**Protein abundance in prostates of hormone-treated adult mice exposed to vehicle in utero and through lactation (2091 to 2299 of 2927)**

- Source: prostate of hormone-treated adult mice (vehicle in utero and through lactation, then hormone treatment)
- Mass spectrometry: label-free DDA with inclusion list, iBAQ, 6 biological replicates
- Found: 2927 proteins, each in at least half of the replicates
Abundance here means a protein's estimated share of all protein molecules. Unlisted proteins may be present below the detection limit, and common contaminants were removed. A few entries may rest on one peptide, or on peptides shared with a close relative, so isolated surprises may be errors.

Polyadenylate-binding protein 2 (Pabpn1) [Q8CCS6]: 12 ppm; Inositol polyphosphate 1-phosphatase (Inpp1) [P49442]: 12 ppm; Phosphoribosylformylglycinamidine synthase (Pfas) [Q5SUR0]: 12 ppm; Neutral cholesterol ester hydrolase 1 (Nceh1) [Q8BLF1]: 12 ppm; Glutathione S-transferase LANCL1 (Lancl1) [O89112]: 12 ppm; Proteasome subunit beta type-8 (Psmb8) [P28063]: 12 ppm, seen in 5 of 6; Gephyrin (Gphn) [Q8BUV3]: 12 ppm; Electrogenic aspartate/glutamate antiporter SLC25A13, mitochondrial (Slc25a13) [Q9QXX4]: 12 ppm; Heat shock protein 105 kDa (Hsph1) [Q61699]: 12 ppm; ATPase family AAA domain-containing protein 3A (Atad3a) [Q925I1]: 12 ppm; SWI/SNF complex subunit SMARCC2 (Smarcc2) [Q6PDG5]: 12 ppm; Dipeptidyl peptidase 4 (Dpp4) [P28843]: 12 ppm; Vacuolar fusion protein CCZ1 homolog (Ccz1) [Q8C1Y8]: 12 ppm; Adipocyte-related X-chromosome expressed sequence 2 (Arxes2) [C0HK80]: 12 ppm, seen in 4 of 6; Cysteine and glycine-rich protein 3 (Csrp3) [P50462]: 12 ppm, seen in 4 of 6; Dynactin subunit 6 (Dctn6) [Q9WUB4]: 12 ppm, seen in 4 of 6; PGAP2-interacting protein (Cwh43) [Q91YL7]: 12 ppm; Asparagine synthetase [glutamine-hydrolyzing] (Asns) [Q61024]: 12 ppm; Proteasome adapter and scaffold protein ECM29 (Ecpas) [Q6PDI5]: 12 ppm; Microtubule-associated protein RP/EB family member 3 (Mapre3) [Q6PER3]: 12 ppm, seen in 5 of 6; Peptidyl-prolyl cis-trans isomerase F, mitochondrial (Ppif) [Q99KR7]: 12 ppm; Polyadenylate-binding protein-interacting protein 1 (Paip1) [Q8VE62]: 11 ppm, seen in 5 of 6; Tapasin (Tapbp) [Q9R233]: 11 ppm, seen in 5 of 6; Splicing factor 3A subunit 2 (Sf3a2) [Q62203]: 11 ppm.
Transcription and mRNA export factor ENY2 (Eny2) [Q9JIX0]: 11 ppm, seen in 3 of 6; AP-2 complex subunit alpha-1 (Ap2a1) [P17426]: 11 ppm; Lys-63-specific deubiquitinase BRCC36 (Brcc3) [P46737]: 11 ppm, seen in 5 of 6; Translation initiation factor eIF2B subunit delta (Eif2b4) [Q61749]: 11 ppm; Rab11 family-interacting protein 1 (Rab11fip1) [Q9D620]: 11 ppm; MYG1 exonuclease (Myg1) [Q9JK81]: 11 ppm; Oxaloacetate tautomerase Fahd2a, mitochondrial (Fahd2a) [Q3TC72]: 11 ppm, seen in 5 of 6; Kinectin (Ktn1) [Q61595]: 11 ppm; Putative divalent cation/proton antiporter TMEM165 (Tmem165) [P52875]: 11 ppm, seen in 5 of 6; Bifunctional epoxide hydrolase 2 (Ephx2) [P34914]: 11 ppm, seen in 5 of 6; Transcription initiation factor IIA subunit 1 (Gtf2a1) [Q99PM3]: 11 ppm, seen in 5 of 6; Cytosolic 10-formyltetrahydrofolate dehydrogenase (Aldh1l1) [Q8R0Y6]: 11 ppm, seen in 5 of 6; Tetratricopeptide repeat protein 39A (Ttc39a) [A2ACP1]: 11 ppm; Actin-related protein 2/3 complex subunit 5-like protein (Arpc5l) [Q9D898]: 11 ppm, seen in 4 of 6; Peptidyl-prolyl cis-trans isomerase FKBP9 (Fkbp9) [Q9Z247]: 11 ppm; Regulator of nonsense transcripts 1 (Upf1) [Q9EPU0]: 11 ppm; Ras-related protein Rap-2b (Rap2b) [P61226]: 11 ppm, seen in 5 of 6; Eukaryotic translation initiation factor 4 gamma 2 (Eif4g2) [Q62448]: 11 ppm; Sterol-4-alpha-carboxylate 3-dehydrogenase, decarboxylating (Nsdhl) [Q9R1J0]: 11 ppm; SPARC (Sparc) [P07214]: 11 ppm; Paxillin (Pxn) [Q8VI36]: 11 ppm; Heterogeneous nuclear ribonucleoprotein U-like protein 1 (Hnrnpul1) [Q8VDM6]: 11 ppm; RNA-binding protein 8A (Rbm8a) [Q9CWZ3]: 11 ppm, seen in 4 of 6; Protein transport protein Sec24A (Sec24a) [Q3U2P1]: 11 ppm.
Caspase-6 (Casp6) [O08738]: 11 ppm, seen in 5 of 6; DnaJ homolog subfamily C member 8 (Dnajc8) [Q6NZB0]: 11 ppm, seen in 5 of 6; Myoferlin (Myof) [Q69ZN7]: 11 ppm; Neuron-specific calcium-binding protein hippocalcin (Hpca) [P84075]: 11 ppm; Lactotransferrin (Ltf) [P08071]: 11 ppm, seen in 4 of 6; Vacuolar protein-sorting-associated protein 36 (Vps36) [Q91XD6]: 11 ppm; Enoyl-[acyl-carrier-protein] reductase, mitochondrial (Mecr) [Q9DCS3]: 11 ppm, seen in 4 of 6; Sphingosine-1-phosphate lyase 1 (Sgpl1) [Q8R0X7]: 11 ppm; UBX domain-containing protein 4 (Ubxn4) [Q8VCH8]: 11 ppm, seen in 5 of 6; Nuclear factor 1 A-type (Nfia) [Q02780]: 11 ppm, seen in 5 of 6; Small ribosomal subunit protein bS21m (Mrps21) [P58059]: 11 ppm, seen in 4 of 6; Metalloproteinase inhibitor 2 (Timp2) [P25785]: 11 ppm, seen in 4 of 6; Beta-2-syntrophin (Sntb2) [Q61235]: 11 ppm; CD2-associated protein (Cd2ap) [Q9JLQ0]: 11 ppm; Tripartite motif-containing protein 72 (Trim72) [Q1XH17]: 11 ppm, seen in 3 of 6; N-alpha-acetyltransferase 50 (Naa50) [Q6PGB6]: 11 ppm, seen in 4 of 6; Integrin alpha-6 (Itga6) [Q61739]: 11 ppm; Calcium uniporter protein, mitochondrial (Mcu) [Q3UMR5]: 11 ppm, seen in 4 of 6; E3 ubiquitin/ISG15 ligase TRIM25 (Trim25) [Q61510]: 11 ppm; Acetyl-coenzyme A synthetase, cytoplasmic (Acss2) [Q9QXG4]: 10 ppm, seen in 5 of 6; Cysteine and histidine-rich domain-containing protein 1 (Chordc1) [Q9D1P4]: 10 ppm; C-terminal-binding protein 2 (Ctbp2) [P56546]: 10 ppm; Acetyl-coenzyme A synthetase 2-like, mitochondrial (Acss1) [Q99NB1]: 10 ppm; Flavin-containing monooxygenase 5 (Fmo5) [P97872]: 10 ppm.
Cysteine desulfurase (Nfs1) [Q9Z1J3]: 10 ppm; ADP-ribosylation factor-like protein 2 (Arl2) [Q9D0J4]: 10 ppm, seen in 4 of 6; Uncharacterized protein FLJ45252 homolog (Q6PIU9): 10 ppm; Ubiquitin carboxyl-terminal hydrolase 9X (Usp9x) [P70398]: 10 ppm; Ribosomal protein S6 kinase alpha-3 (Rps6ka3) [P18654]: 10 ppm; E3 ubiquitin-protein ligase synoviolin (Syvn1) [Q9DBY1]: 10 ppm, seen in 5 of 6; UDP-glucuronosyltransferase 1A7 (Ugt1a7) [Q6ZQM8]: 10 ppm; Adenylosuccinate synthetase isozyme 1 (Adss1) [P28650]: 10 ppm, seen in 4 of 6; Golgi-resident adenosine 3',5'-bisphosphate 3'-phosphatase (Bpnt2) [Q80V26]: 10 ppm; ATP-binding cassette sub-family F member 1 (Abcf1) [Q6P542]: 10 ppm, seen in 5 of 6; Ubiquitin-conjugating enzyme E2 G1 (Ube2g1) [P62254]: 10 ppm, seen in 5 of 6; N-acetylglucosamine-6-phosphate deacetylase (Amdhd2) [Q8JZV7]: 10 ppm; Syntaxin-4 (Stx4) [P70452]: 10 ppm; Adaptin ear-binding coat-associated protein 1 (Necap1) [Q9CR95]: 10 ppm; 2-oxoisovalerate dehydrogenase subunit beta, mitochondrial (Bckdhb) [Q6P3A8]: 10 ppm, seen in 5 of 6; THUMP domain-containing protein 1 (Thumpd1) [Q99J36]: 10 ppm; Copper homeostasis protein cutC homolog (Cutc) [Q9D8X1]: 10 ppm; Legumain (Lgmn) [O89017]: 10 ppm, seen in 5 of 6; Secretory carrier-associated membrane protein 3 (Scamp3) [O35609]: 10 ppm, seen in 5 of 6; Threonine synthase-like 2 (Thnsl2) [Q80W22]: 10 ppm; Zinc transporter ZIP11 (Slc39a11) [Q8BWY7]: 10 ppm; Vacuolar protein-sorting-associated protein 25 (Vps25) [Q9CQ80]: 10 ppm, seen in 4 of 6; Talin-2 (Tln2) [Q71LX4]: 9.9 ppm; Cullin-3 (Cul3) [Q9JLV5]: 9.9 ppm.
Calcium-transporting ATPase type 2C member 1 (Atp2c1) [Q80XR2]: 9.9 ppm, seen in 5 of 6; AP2-associated protein kinase 1 (Aak1) [Q3UHJ0]: 9.8 ppm; RNA 2'-O-methyltransferase FBLL1 (Fbll1) [Q80WS3]: 9.8 ppm, seen in 3 of 6; UDP-N-acetylhexosamine pyrophosphorylase-like protein 1 (Uap1l1) [Q3TW96]: 9.8 ppm, seen in 5 of 6; Mitochondrial import inner membrane translocase subunit TIM44 (Timm44) [O35857]: 9.8 ppm; DNA topoisomerase 1 (Top1) [Q04750]: 9.7 ppm; Dehydrogenase/reductase SDR family member 7B (Dhrs7b) [Q99J47]: 9.7 ppm; Protein NDRG1 (Ndrg1) [Q62433]: 9.7 ppm, seen in 5 of 6; Nardilysin (Nrdc) [Q8BHG1]: 9.7 ppm; OCIA domain-containing protein 1 (Ociad1) [Q9CRD0]: 9.7 ppm; Protein arginine N-methyltransferase 5 (Prmt5) [Q8CIG8]: 9.7 ppm; A-kinase anchor protein 12 (Akap12) [Q9WTQ5]: 9.7 ppm; Histone deacetylase complex subunit SAP18 (Sap18) [O55128]: 9.7 ppm, seen in 4 of 6; RNA-binding protein FXR1 (Fxr1) [Q61584]: 9.7 ppm; eIF5-mimic protein 1 (Bzw2) [Q91VK1]: 9.7 ppm; Erlin-1 (Erlin1) [Q91X78]: 9.7 ppm; Protein NDRG3 (Ndrg3) [Q9QYF9]: 9.6 ppm; Phosphopantothenate--cysteine ligase (Ppcs) [Q8VDG5]: 9.6 ppm; Tensin-2 (Tns2) [Q8CGB6]: 9.6 ppm; Ethanolaminephosphotransferase 1 (Selenoi) [Q80TA1]: 9.6 ppm, seen in 4 of 6; Inter-alpha-trypsin inhibitor heavy chain H2 (Itih2) [Q61703]: 9.6 ppm; UPF0696 protein C11orf68 homolog (Bles03) [Q8VD62]: 9.5 ppm; Epididymal-specific lipocalin-5 (Lcn5) [A2AJB7]: 9.5 ppm, seen in 3 of 6; Protein Noxp20 (Fam114a1) [Q9D281]: 9.5 ppm, seen in 5 of 6.
AH receptor-interacting protein (Aip) [O08915]: 9.4 ppm; Unconventional myosin-Ib (Myo1b) [P46735]: 9.4 ppm; Neuroplastin (Nptn) [P97300]: 9.4 ppm; Cytochrome P450 20A1 (Cyp20a1) [Q8BKE6]: 9.4 ppm; CYFIP-related Rac1 interactor B (Cyrib) [Q921M7]: 9.4 ppm; Transmembrane emp24 domain-containing protein 1 (Tmed1) [Q3V009]: 9.4 ppm, seen in 4 of 6; Kinesin light chain 2 (Klc2) [O88448]: 9.4 ppm, seen in 4 of 6; Regulator of chromosome condensation (Rcc1) [Q8VE37]: 9.3 ppm; Alpha-1,6-mannosyl-glycoprotein 2-beta-N-acetylglucosaminyltransferase (Mgat2) [Q921V5]: 9.3 ppm; Procathepsin L (Ctsl) [P06797]: 9.3 ppm, seen in 5 of 6; Macrophage mannose receptor 1 (Mrc1) [Q61830]: 9.3 ppm; MICOS complex subunit Mic26 (Apoo) [Q9DCZ4]: 9.3 ppm, seen in 3 of 6; Epididymal secretory glutathione peroxidase (Gpx5) [P21765]: 9.3 ppm, seen in 3 of 6; Ig kappa chain V-V region HP 124E1 (P01647): 9.2 ppm, seen in 3 of 6; COMM domain-containing protein 9 (Commd9) [Q8K2Q0]: 9.2 ppm, seen in 5 of 6; Delta-1-pyrroline-5-carboxylate synthase (Aldh18a1) [Q9Z110]: 9.2 ppm; Neural cell adhesion molecule 1 (Ncam1) [P13595]: 9.2 ppm; Protein AMBP (Ambp) [Q07456]: 9.1 ppm, seen in 5 of 6; Choline dehydrogenase, mitochondrial (Chdh) [Q8BJ64]: 9.1 ppm; Nuclear protein localization protein 4 homolog (Nploc4) [P60670]: 9 ppm; Glucosamine-6-phosphate deaminase 1 (Gnpda1) [O88958]: 9 ppm, seen in 5 of 6; Protein farnesyltransferase/geranylgeranyltransferase type-1 subunit alpha (Fnta) [Q61239]: 9 ppm, seen in 5 of 6; Regulation of nuclear pre-mRNA domain-containing protein 1B (Rprd1b) [Q9CSU0]: 9 ppm; Serine/threonine-protein phosphatase 2A 56 kDa regulatory subunit gamma isoform (Ppp2r5c) [Q60996]: 9 ppm, seen in 5 of 6.
NFU1 iron-sulfur cluster scaffold homolog, mitochondrial (Nfu1) [Q9QZ23]: 9 ppm; Cold shock domain-containing protein E1 (Csde1) [Q91W50]: 8.9 ppm; Trafficking protein particle complex subunit 5 (Trappc5) [Q9CQA1]: 8.9 ppm, seen in 5 of 6; E3 ubiquitin-protein ligase HUWE1 (Huwe1) [Q7TMY8]: 8.8 ppm, seen in 5 of 6; Syntaxin-binding protein 3 (Stxbp3) [Q60770]: 8.8 ppm; Sister chromatid cohesion protein PDS5 homolog A (Pds5a) [Q6A026]: 8.8 ppm, seen in 5 of 6; GDH/6PGL endoplasmic bifunctional protein (H6pd) [Q8CFX1]: 8.8 ppm; Phospholipid transfer protein (Pltp) [P55065]: 8.8 ppm; GMP synthase [glutamine-hydrolyzing] (Gmps) [Q3THK7]: 8.8 ppm; Cytotoxic granule associated RNA binding protein TIA1 (Tia1) [P52912]: 8.7 ppm, seen in 4 of 6; Calsequestrin-2 (Casq2) [O09161]: 8.7 ppm, seen in 3 of 6; Protein Niban 2 (Niban2) [Q8R1F1]: 8.7 ppm; Casein kinase I isoform alpha (Csnk1a1) [Q8BK63]: 8.7 ppm, seen in 5 of 6; 5'-AMP-activated protein kinase catalytic subunit alpha-1 (Prkaa1) [Q5EG47]: 8.7 ppm; Serine/threonine-protein phosphatase PP1-alpha catalytic subunit (Ppp1ca) [P62137]: 8.7 ppm, seen in 5 of 6; ADP-ribosylation factor GTPase-activating protein 2 (Arfgap2) [Q99K28]: 8.6 ppm; Protein NipSnap homolog 3B (Nipsnap3b) [Q9CQE1]: 8.6 ppm, seen in 4 of 6; Protein jagunal homolog 1 (Jagn1) [Q5XKN4]: 8.6 ppm, seen in 3 of 6; Golgi-associated plant pathogenesis-related protein 1 (Glipr2) [Q9CYL5]: 8.6 ppm, seen in 4 of 6; TIP41-like protein (Tiprl) [Q8BH58]: 8.6 ppm, seen in 4 of 6; Ubiquitin-associated protein 2-like (Ubap2l) [Q80X50]: 8.6 ppm; MOB kinase activator 1B (Mob1b) [Q8BPB0]: 8.6 ppm, seen in 4 of 6; Nuclear mitotic apparatus protein 1 (Numa1) [E9Q7G0]: 8.5 ppm; Large proline-rich protein BAG6 (Bag6) [Q9Z1R2]: 8.5 ppm.
LYR motif-containing protein 4 (Lyrm4) [Q8K215]: 8.5 ppm, seen in 3 of 6; Protein XRP2 (Rp2) [Q9EPK2]: 8.5 ppm; RNA-binding protein 47 (Rbm47) [Q91WT8]: 8.5 ppm; Septin-5 (Septin5) [Q9Z2Q6]: 8.4 ppm, seen in 5 of 6; CUGBP Elav-like family member 1 (Celf1) [P28659]: 8.4 ppm; Hydroxyacid-oxoacid transhydrogenase, mitochondrial (Adhfe1) [Q8R0N6]: 8.4 ppm; Poly [ADP-ribose] polymerase 1 (Parp1) [P11103]: 8.4 ppm; Partner of Y14 and mago (Pym1) [Q8CHP5]: 8.4 ppm, seen in 4 of 6; Tripartite motif-containing protein 14 (Trim14) [Q8BVW3]: 8.3 ppm; Protein DEK (Dek) [Q7TNV0]: 8.3 ppm; Integrin alpha-7 (Itga7) [Q61738]: 8.3 ppm; Rho-associated protein kinase 2 (Rock2) [P70336]: 8.3 ppm; Ubiquitin carboxyl-terminal hydrolase isozyme L5 (Uchl5) [Q9WUP7]: 8.3 ppm, seen in 5 of 6; Protein kinase C beta type (Prkcb) [P68404]: 8.3 ppm; Sedoheptulokinase (Shpk) [Q9D5J6]: 8.2 ppm; Ribosomal protein S6 kinase alpha-1 (Rps6ka1) [P18653]: 8.2 ppm; Phosphatidylserine lipase ABHD16A (Abhd16a) [Q9Z1Q2]: 8.2 ppm; Lipopolysaccharide-responsive and beige-like anchor protein (Lrba) [Q9ESE1]: 8.1 ppm; Solute carrier family 2, facilitated glucose transporter member 4 (Slc2a4) [P14142]: 8.1 ppm, seen in 5 of 6; Cadherin EGF LAG seven-pass G-type receptor 2 (Celsr2) [Q9R0M0]: 8.1 ppm; Proto-oncogene tyrosine-protein kinase Src (Src) [P05480]: 8.1 ppm; Cytoglobin (Cygb) [Q9CX80]: 8 ppm, seen in 5 of 6; Cleavage and polyadenylation specificity factor subunit 6 (Cpsf6) [Q6NVF9]: 8 ppm, seen in 4 of 6; Syntaxin-binding protein 2 (Stxbp2) [Q64324]: 8 ppm, seen in 5 of 6.
U5 small nuclear ribonucleoprotein 200 kDa helicase (Snrnp200) [Q6P4T2]: 8 ppm; DnaJ homolog subfamily A member 4 (Dnaja4) [Q9JMC3]: 8 ppm; Transmembrane 9 superfamily member 1 (Tm9sf1) [Q9DBU0]: 8 ppm; Signal transducer and activator of transcription 3 (Stat3) [P42227]: 8 ppm; BRO1 domain-containing protein BROX (Brox) [Q8K2Q7]: 8 ppm; N-acetylglucosamine-6-sulfatase (Gns) [Q8BFR4]: 8 ppm; Regulator of microtubule dynamics protein 1 (Rmdn1) [Q9DCV4]: 7.9 ppm, seen in 5 of 6; V-type proton ATPase subunit D (Atp6v1d) [P57746]: 7.9 ppm, seen in 3 of 6; Programmed cell death protein 6 (Pdcd6) [P12815]: 7.9 ppm, seen in 5 of 6; BAG family molecular chaperone regulator 1 (Bag1) [Q60739]: 7.9 ppm; Carboxymethylenebutenolidase homolog (Cmbl) [Q8R1G2]: 7.9 ppm, seen in 4 of 6; SLAIN motif-containing protein 1 (Slain1) [Q68FF7]: 7.8 ppm, seen in 3 of 6; Serine/arginine repetitive matrix protein 2 (Srrm2) [Q8BTI8]: 7.8 ppm; Isoleucine--tRNA ligase, mitochondrial (Iars2) [Q8BIJ6]: 7.8 ppm; CTP synthase 1 (Ctps1) [P70698]: 7.8 ppm; N-alpha-acetyltransferase 15, NatA auxiliary subunit (Naa15) [Q80UM3]: 7.8 ppm; Nuclear pore complex protein Nup93 (Nup93) [Q8BJ71]: 7.8 ppm.